Title: CTHT_0048740, NADH dehydrogenase (Ubiquinone)-like protein in Chaetomium thermophilum

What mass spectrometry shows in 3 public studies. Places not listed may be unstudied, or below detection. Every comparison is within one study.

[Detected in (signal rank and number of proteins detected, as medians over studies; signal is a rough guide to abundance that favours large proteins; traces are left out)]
mycelium [rank 530 of 3700 (1 study)]
cultured cells [rank 1400 of 5000 (1 study)]

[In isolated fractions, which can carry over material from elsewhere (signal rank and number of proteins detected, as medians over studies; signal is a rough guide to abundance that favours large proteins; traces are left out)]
cultured cells, high-molecular-weight SEC fractions [rank 400 of 3000 (1 study)]